**Protein abundance in human AC16 cardiomyocyte-derived cells after 8 days of doxycycline (rows 1–453 of 6351)**

AC16 is a proliferating human cell line derived from adult ventricular cardiomyocytes fused with transformed fibroblasts, used as a stand-in for heart muscle cells. These parental cells express the ubiquitous ribosomal protein RPL3 and were cultured with doxycycline for 8 days. They served as the control for cells engineered to swap RPL3 for its heart- and muscle-enriched paralog RPL3L.

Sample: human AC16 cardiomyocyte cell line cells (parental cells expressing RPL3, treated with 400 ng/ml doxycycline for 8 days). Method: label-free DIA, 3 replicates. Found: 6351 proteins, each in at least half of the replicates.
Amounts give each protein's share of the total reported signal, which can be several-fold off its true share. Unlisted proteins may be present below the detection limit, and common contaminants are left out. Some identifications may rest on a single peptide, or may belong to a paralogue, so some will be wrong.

| Gene | Accession | Abundance (ppm) |
| --- | --- | --- |
| ACTG1 | P63261 | 29000 |
| VIM | P08670 | 14000 |
| H4C1 | P62805 | 12000 |
| EEF1A1 | P68104 | 11000 |
| H2AC11/H2AC12/H2AC14/… | P0C0S8 | 11000 |
| LGALS1 | P09382 | 11000 |
| TUBA1A | Q71U36 | 8900 |
| H2BC12/H2BC13/H2BC14/… | O60814 | 8500 |
| GAPDH | P04406 | 7300 |
| TUBB4B | P68371 | 6900 |
| H1-3 | P16402 | 6100 |
| HSPA8 | P11142 | 5600 |
| TPM4 | P67936 | 5500 |
| ALDOA | P04075 | 5000 |
| CFL1 | P23528 | 4900 |
| HSP90AB1 | P08238 | 4800 |
| H3C1 | P68431 | 4500 |
| LDHA | P00338 | 4500 |
| TUBB | P07437 | 4400 |
| PFN1 | P07737 | 4100 |
| LMNA | P02545 | 4000 |
| ENO1 | P06733 | 3900 |
| YWHAB | P31946 | 3700 |
| S100A6 | P06703 | 3600 |
| LDHB | P07195 | 3600 |
| TPI1 | P60174 | 3500 |
| RAN | P62826 | 3500 |
| HNRNPC | P07910 | 3400 |
| HNRNPK | P61978 | 3300 |
| HSPA1A/HSPA1B | P0DMV8 | 3300 |
| RPS27A | P62979 | 3200 |
| MIF | P14174 | 3100 |
| ANXA2 | P07355 | 3100 |
| PGK1 | P00558 | 2900 |
| ENO2 | P09104 | 2800 |
| PRDX1 | Q06830 | 2700 |
| HSPE1 | P61604 | 2700 |
| TMSB4X | P62328 | 2700 |
| HSP90AA1 | P07900 | 2600 |
| PKM | P14618 | 2600 |
| PPIA | P62937 | 2600 |
| EIF4A1 | P60842 | 2600 |
| HSPB1 | P04792 | 2500 |
| TUBA4A | P68366 | 2500 |
| YWHAE | P62258 | 2400 |
| RPS4X | P62701 | 2400 |
| NCL | P19338 | 2300 |
| SLC25A6 | P12236 | 2300 |
| S100A11 | P31949 | 2300 |
| HNRNPA2B1 | P22626 | 2200 |
| YWHAZ | P63104 | 2200 |
| ACTBL2 | Q562R1 | 2200 |
| EEF1G | P26641 | 2200 |
| EEF2 | P13639 | 2200 |
| TUBB2A | Q13885 | 2100 |
| PPIAL4C | A0A0B4J2A2 | 2100 |
| MSN | P26038 | 2100 |
| HSPA2 | P54652 | 2100 |
| CALR | P27797 | 2000 |
| HSPA5 | P11021 | 2000 |
| H1-5 | P16401 | 2000 |
| MYH9 | P35579 | 2000 |
| ANXA5 | P08758 | 1900 |
| EIF5A | P63241 | 1900 |
| ACTN1 | P12814 | 1900 |
| CALM1/CALM2/CALM3 | P0DP23 | 1900 |
| RPL18 | Q07020 | 1800 |
| MYL6B | P14649 | 1800 |
| RPS15A | P62244 | 1800 |
| RPS25 | P62851 | 1800 |
| HSPD1 | P10809 | 1800 |
| EEF1D | P29692 | 1700 |
| PPIB | P23284 | 1700 |
| MYL6 | P60660 | 1700 |
| HNRNPA1 | P09651 | 1700 |
| NME2 | P22392 | 1700 |
| RPSA | P08865 | 1700 |
| TPM1 | P09493 | 1700 |
| AHNAK | Q09666 | 1600 |
| EEF1B2 | P24534 | 1600 |
| PCBP2 | Q15366 | 1600 |
| HSPA6 | P17066 | 1600 |
| ACTA2/ACTG2 | P62736 | 1600 |
| HNRNPH1 | P31943 | 1600 |
| RPS3 | P23396 | 1600 |
| HSP90B1 | P14625 | 1600 |
| P4HB | P07237 | 1500 |
| RPS2 | P15880 | 1500 |
| TPM3 | P06753 | 1500 |
| RPL10A | P62906 | 1500 |
| FLNA | P21333 | 1500 |
| FLNB | O75369 | 1500 |
| CLIC1 | O00299 | 1500 |
| SLC25A5 | P05141 | 1500 |
| RPL22 | P35268 | 1500 |
| ATP5F1A | P25705 | 1400 |
| STMN1 | P16949 | 1400 |
| RPS13 | P62277 | 1400 |
| CCT4 | P50991 | 1400 |
| PGAM1 | P18669 | 1300 |
| BMF | Q96LC9 | 1300 |
| MYL12A/MYL12B | P19105 | 1300 |
| CALU | O43852 | 1300 |
| HNRNPM | P52272 | 1300 |
| COL1A1 | P02452 | 1300 |
| RPLP0 | P05388 | 1300 |
| VCP | P55072 | 1300 |
| PRKCSH | P14314 | 1300 |
| RACK1 | P63244 | 1300 |
| HNRNPD | Q14103 | 1300 |
| RPL4 | P36578 | 1200 |
| RPS6 | P62753 | 1200 |
| RPS14 | P62263 | 1200 |
| RPL8 | P62917 | 1200 |
| PTMA | P06454 | 1200 |
| NONO | Q15233 | 1200 |
| RPS5 | P46782 | 1200 |
| RALGAPB | Q86X10 | 1200 |
| PARK7 | Q99497 | 1200 |
| RPL13 | P26373 | 1200 |
| RPS20 | P60866 | 1200 |
| RPL12 | P30050 | 1200 |
| RPS18 | P62269 | 1200 |
| PDIA3 | P30101 | 1200 |
| RPS16 | P62249 | 1200 |
| NOL3 | O60936 | 1200 |
| RPL32 | P62910 | 1200 |
| H2BC11/H2BC17/H2BC21/… | P06899 | 1200 |
| TAGLN2 | P37802 | 1100 |
| RPS21 | P63220 | 1100 |
| RPL19 | P84098 | 1100 |
| SFPQ | P23246 | 1100 |
| RPL17 | P18621 | 1100 |
| RPL6 | Q02878 | 1100 |
| RPL15 | P61313 | 1100 |
| BANF1 | O75531 | 1100 |
| C1QBP | Q07021 | 1100 |
| SRSF2 | Q01130 | 1100 |
| RPS12 | P25398 | 1100 |
| TXN | P10599 | 1100 |
| EFTUD2 | Q15029 | 1100 |
| SERPINH1 | P50454 | 1100 |
| CCT8 | P50990 | 1100 |
| CALD1 | Q05682 | 1100 |
| TKT | P29401 | 1100 |
| SERBP1 | Q8NC51 | 1100 |
| HNRNPDL | O14979 | 1000 |
| RPS3A | P61247 | 1000 |
| PRDX6 | P30041 | 1000 |
| CCT3 | P49368 | 1000 |
| PDIA6 | Q15084 | 1000 |
| RPLP2 | P05387 | 1000 |
| PDCD10 | Q9BUL8 | 1000 |
| GANAB | Q14697 | 1000 |
| USP14 | P54578 | 1000 |
| NPM1 | P06748 | 1000 |
| YWHAQ | P27348 | 990 |
| RPL26 | P61254 | 990 |
| HNRNPU | Q00839 | 990 |
| RPL14 | P50914 | 980 |
| FLNC | Q14315 | 980 |
| ANXA6 | P08133 | 970 |
| WDR1 | O75083 | 970 |
| HNRNPAB | Q99729 | 970 |
| ARF1 | P84077 | 970 |
| SRSF3 | P84103 | 960 |
| DDX39B | Q13838 | 960 |
| RPL35A | P18077 | 960 |
| STIP1 | P31948 | 960 |
| CAP1 | Q01518 | 960 |
| HSPA9 | P38646 | 950 |
| HNRNPA3 | P51991 | 950 |
| RPL28 | P46779 | 950 |
| CANX | P27824 | 950 |
| PA2G4 | Q9UQ80 | 940 |
| CCT2 | P78371 | 930 |
| GDI2 | P50395 | 930 |
| TUBB1 | Q9H4B7 | 930 |
| CRYAA | P02489 | 930 |
| TPM2 | P07951 | 910 |
| RPS19 | P39019 | 910 |
| ANXA1 | P04083 | 910 |
| MDH2 | P40926 | 910 |
| RPL7 | P18124 | 900 |
| RPL30 | P62888 | 900 |
| NAP1L1 | P55209 | 900 |
| CSE1L | P55060 | 900 |
| XRCC5 | P13010 | 900 |
| RPL21 | P46778 | 900 |
| DPYSL2 | Q16555 | 890 |
| RPL36 | Q9Y3U8 | 890 |
| RDX | P35241 | 890 |
| CLIC4 | Q9Y696 | 880 |
| TUBB6 | Q9BUF5 | 880 |
| H2AZ1/H2AZ2 | P0C0S5 | 880 |
| ITGB1 | P05556 | 870 |
| VDAC2 | P45880 | 870 |
| RPS9 | P46781 | 870 |
| SRSF6 | Q13247 | 860 |
| RPL38 | P63173 | 860 |
| ACAT2 | Q9BWD1 | 860 |
| LMNB1 | P20700 | 850 |
| SRSF7 | Q16629 | 850 |
| MCM3 | P25205 | 840 |
| CCT7 | Q99832 | 840 |
| SHMT2 | P34897 | 840 |
| PTGES3 | Q15185 | 840 |
| RHOA | P61586 | 840 |
| ARF4 | P18085 | 840 |
| RPL9 | P32969 | 840 |
| RPL31 | P62899 | 830 |
| RPL11 | P62913 | 830 |
| RPL13A | P40429 | 820 |
| RPL3 | P39023 | 820 |
| SRSF1 | Q07955 | 810 |
| EIF4B | P23588 | 810 |
| PCNA | P12004 | 810 |
| TCP1 | P17987 | 810 |
| RPS11 | P62280 | 810 |
| BASP1 | P80723 | 800 |
| CNN3 | Q15417 | 800 |
| CCT6A | P40227 | 790 |
| PHGDH | O43175 | 790 |
| TAGLN | Q01995 | 790 |
| ANP32B | Q92688 | 780 |
| ATP5F1B | P06576 | 780 |
| FUBP1 | Q96AE4 | 770 |
| TUFM | P49411 | 770 |
| MARCKS | P29966 | 770 |
| ARHGDIA | P52565 | 770 |
| RPS10 | P46783 | 770 |
| UBE2V1 | Q13404 | 760 |
| HNRNPL | P14866 | 760 |
| ACTN4 | O43707 | 760 |
| MDH1 | P40925 | 760 |
| RPL35 | P42766 | 760 |
| CLTC | Q00610 | 750 |
| RPL5 | P46777 | 750 |
| RPL23A | P62750 | 740 |
| ACTB | P60709 | 740 |
| S100A10 | P60903 | 730 |
| RPS28 | P62857 | 730 |
| COL2A1 | P02458 | 730 |
| RBMX | P38159 | 730 |
| CACYBP | Q9HB71 | 720 |
| XRCC6 | P12956 | 720 |
| RPL23 | P62829 | 710 |
| GNB1 | P62873 | 710 |
| RPS27 | P42677 | 710 |
| EIF4H | Q15056 | 700 |
| LRRC59 | Q96AG4 | 700 |
| SNRPB/SNRPN | P14678 | 700 |
| RPS27L | Q71UM5 | 700 |
| TMSB10 | P63313 | 700 |
| RAB1B | Q9H0U4 | 690 |
| RFC2 | P35250 | 690 |
| RBBP7 | Q16576 | 690 |
| KPNA2 | P52292 | 690 |
| PRDX3 | P30048 | 690 |
| MACF1 | Q9UPN3 | 680 |
| RPS7 | P62081 | 680 |
| BTF3 | P20290 | 680 |
| TMPO | P42167 | 680 |
| TFRC | P02786 | 670 |
| ILF2 | Q12905 | 670 |
| RPLP1 | P05386 | 670 |
| SNRPD3 | P62318 | 670 |
| G3BP2 | Q9UN86 | 670 |
| PLS3 | P13797 | 670 |
| MAP4 | P27816 | 660 |
| RPL7A | P62424 | 660 |
| ACTR3 | P61158 | 660 |
| ATAD3A | Q9NVI7 | 660 |
| SLC1A5 | Q15758 | 660 |
| ERH | P84090 | 660 |
| PABPC1 | P11940 | 650 |
| TUBA1C | Q9BQE3 | 650 |
| CD44 | P16070 | 650 |
| RAD23B | P54727 | 650 |
| BSG | P35613 | 640 |
| RPS26 | P62854 | 640 |
| H1-1 | Q02539 | 640 |
| GSTP1 | P09211 | 640 |
| SYNCRIP | O60506 | 630 |
| CAPZB | P47756 | 630 |
| ACLY | P53396 | 630 |
| SET | Q01105 | 620 |
| BCAP31 | P51572 | 620 |
| NUDC | Q9Y266 | 620 |
| SNRNP70 | P08621 | 620 |
| DAD1 | P61803 | 610 |
| GPI | P06744 | 610 |
| RPL27 | P61353 | 610 |
| RANBP1 | P43487 | 610 |
| RAC1 | P63000 | 600 |
| SRSF9 | Q13242 | 590 |
| VCL | P18206 | 590 |
| PAICS | P22234 | 590 |
| HEATR1 | Q9H583 | 590 |
| FKBP4 | Q02790 | 590 |
| GOT2 | P00505 | 590 |
| PTBP1 | P26599 | 590 |
| PPP2R1A | P30153 | 590 |
| LASP1 | Q14847 | 590 |
| UQCRB | P14927 | 590 |
| NASP | P49321 | 580 |
| CYCS | P99999 | 580 |
| G6PD | P11413 | 570 |
| ACTR2 | P61160 | 570 |
| TPD52L2 | O43399 | 570 |
| NME1 | P15531 | 570 |
| RALY | Q9UKM9 | 570 |
| PPIL2 | Q13356 | 560 |
| SLC25A3 | Q00325 | 560 |
| EIF2S1 | P05198 | 560 |
| RTN4 | Q9NQC3 | 560 |
| RPL34 | P49207 | 560 |
| ATP2A2 | P16615 | 560 |
| DHX9 | Q08211 | 560 |
| EIF4A3 | P38919 | 560 |
| RPN2 | P04844 | 560 |
| OR51G1 | Q8NGK1 | 550 |
| COL1A2 | P08123 | 550 |
| RPL27A | P46776 | 550 |
| TMED9 | Q9BVK6 | 550 |
| PPP6C | O00743 | 550 |
| ERP29 | P30040 | 550 |
| EPRS1 | P07814 | 550 |
| ACTA1 | P68133 | 550 |
| SUMO3 | P55854 | 550 |
| FN1 | P02751 | 550 |
| COX4I1 | P13073 | 540 |
| COX5A | P20674 | 540 |
| RAB11B | Q15907 | 540 |
| FKBP10 | Q96AY3 | 540 |
| LIMA1 | Q9UHB6 | 530 |
| TLN1 | Q9Y490 | 530 |
| ZYX | Q15942 | 530 |
| PSMC6 | P62333 | 530 |
| YBX1 | P67809 | 530 |
| SF3B2 | Q13435 | 530 |
| RAB7A | P51149 | 530 |
| ZFYVE19 | Q96K21 | 530 |
| ABCB11 | O95342 | 530 |
| EIF6 | P56537 | 520 |
| AHCY | P23526 | 520 |
| SURF4 | O15260 | 520 |
| KPNB1 | Q14974 | 520 |
| CCT5 | P48643 | 520 |
| PSMA7 | O14818 | 520 |
| SLC3A2 | P08195 | 510 |
| CYB5B | O43169 | 510 |
| TPT1 | P13693 | 510 |
| RPL10 | P27635 | 510 |
| RPN1 | P04843 | 510 |
| EZR | P15311 | 510 |
| PDIA4 | P13667 | 510 |
| DEK | P35659 | 510 |
| H2AC21 | Q8IUE6 | 510 |
| DBN1 | Q16643 | 510 |
| KHDRBS1 | Q07666 | 510 |
| ALYREF | Q86V81 | 500 |
| DSTN | P60981 | 500 |
| VAT1 | Q99536 | 500 |
| PLOD2 | O00469 | 500 |
| MT-CO2 | P00403 | 500 |
| ARPC4 | P59998 | 500 |
| HMGB1 | P09429 | 500 |
| CAPZA1 | P52907 | 500 |
| UBA1 | P22314 | 490 |
| SSB | P05455 | 490 |
| GLO1 | Q04760 | 490 |
| LAMP1 | P11279 | 490 |
| PPP1CA | P62136 | 490 |
| DDX17 | Q92841 | 490 |
| EIF3E | P60228 | 490 |
| FASN | P49327 | 490 |
| SPTAN1 | Q13813 | 480 |
| EWSR1 | Q01844 | 480 |
| PSMC2 | P35998 | 480 |
| PHB1 | P35232 | 480 |
| SEC61A1 | P61619 | 480 |
| PEBP1 | P30086 | 480 |
| RPL24 | P83731 | 480 |
| MT1X | P80297 | 480 |
| YWHAH | Q04917 | 470 |
| MAPK1 | P28482 | 470 |
| LMNB2 | Q03252 | 470 |
| TAGLN3 | Q9UI15 | 470 |
| IMPDH2 | P12268 | 470 |
| PRPS1 | P60891 | 470 |
| HNRNPH3 | P31942 | 470 |
| CAVIN1 | Q6NZI2 | 470 |
| UGDH | O60701 | 470 |
| RPL29 | P47914 | 470 |
| RCN3 | Q96D15 | 460 |
| EIF3D | O15371 | 460 |
| GSTO1 | P78417 | 460 |
| PHB2 | Q99623 | 460 |
| CLTA | P09496 | 460 |
| CSRP1 | P21291 | 460 |
| RAB5A | P20339 | 460 |
| PRDX5 | P30044 | 460 |
| SEC22B | O75396 | 460 |
| PSMD2 | Q13200 | 450 |
| SSR1 | P43307 | 450 |
| RNH1 | P13489 | 450 |
| PSMC3 | P17980 | 450 |
| CNTLN | Q9NXG0 | 450 |
| RPS17 | P08708 | 450 |
| GNG12 | Q9UBI6 | 450 |
| CAV1 | Q03135 | 450 |
| AHSA1 | O95433 | 450 |
| UAP1 | Q16222 | 450 |
| CAPNS1 | P04632 | 450 |
| HPRT1 | P00492 | 440 |
| SNRPG/SNRPGP15 | P62308 | 440 |
| EIF3G | O75821 | 440 |
| DDX21 | Q9NR30 | 440 |
| CYB5R3 | P00387 | 440 |
| HMGA1 | P17096 | 440 |
| RAB2A | P61019 | 440 |
| RPS8 | P62241 | 440 |
| PSMA6 | P60900 | 440 |
| SUPT16H | Q9Y5B9 | 440 |
| SARS1 | P49591 | 440 |
| PCBP1 | Q15365 | 440 |
| TBCB | Q99426 | 440 |
| MCM2 | P49736 | 440 |
| SARNP | P82979 | 440 |
| HDGF | P51858 | 440 |
| IPO7 | O95373 | 440 |
| PSMA1 | P25786 | 440 |
| HDLBP | Q00341 | 440 |
| SH3RF1 | Q7Z6J0 | 430 |
| HSPA1L | P34931 | 430 |
| EDF1 | O60869 | 430 |
| SF3B1 | O75533 | 430 |
| TUBB3 | Q13509 | 430 |
| AARS1 | P49588 | 430 |
| IDH2 | P48735 | 430 |
| SF3A1 | Q15459 | 430 |
| SF3A3 | Q12874 | 430 |
| HM13 | Q8TCT9 | 430 |
| CTNNA1 | P35221 | 430 |
| ARPC5 | O15511 | 430 |
| MTHFD1 | P11586 | 430 |
| MYL9 | P24844 | 430 |
| UBE2N | P61088 | 430 |
| SLC2A1 | P11166 | 430 |
| PSAP | P07602 | 430 |
| DDX5 | P17844 | 420 |
| VAPA | Q9P0L0 | 420 |

The top of the list is what a dividing cultured line usually shows: cytoplasmic actin, vimentin, histones, tubulins, translation elongation factor 1-alpha, chaperones and glycolytic enzymes. The high vimentin and galectin-1 fit the fibroblast-like character of AC16 cells, and adult sarcomeric proteins are not among the most abundant.